== Rattus norvegicus Pcmtd2, Protein-L-isoaspartate (D-aspartate) O-methyltransferase domain containing 2 ==

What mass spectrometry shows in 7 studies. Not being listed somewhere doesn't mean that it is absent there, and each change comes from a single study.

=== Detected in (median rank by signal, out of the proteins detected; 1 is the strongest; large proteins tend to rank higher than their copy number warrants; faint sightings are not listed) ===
- atrial cardiomyocytes [#1300 of 4400 (1 study)]
- INS-1E cells [#4100 of 10000 (1 study)]
- neurointermediate lobe of pituitary [#4000 of 6800 (1 study)]
- INS-1 cells [#3500 of 5000 (1 study)]
- heart [#4100 of 6500 (2 studies, 4100 to 4200)]

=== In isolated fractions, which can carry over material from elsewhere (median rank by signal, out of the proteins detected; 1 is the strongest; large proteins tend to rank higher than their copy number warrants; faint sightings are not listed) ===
- INS-1E cells, nucleus [#2800 of 9300 (1 study)]

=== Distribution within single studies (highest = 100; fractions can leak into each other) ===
- fractions of INS-1E cells: nucleus 100, cytoplasm 99, whole 53, membranes 24

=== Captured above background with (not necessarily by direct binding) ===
- anti-AKAP2 immunoprecipitations from primary rat cardiac fibroblasts; AKAP2 immunoprecipitation vs control IgG: quantified only in AKAP2 IP (n=3)

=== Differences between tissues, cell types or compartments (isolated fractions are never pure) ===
- Rattus norvegicus INS-1E cells; membrane fraction vs total lysate: 2.7× lower (n=3)
- Rattus norvegicus INS-1E cells; nucleus vs total lysate: 1.7× higher (n=3)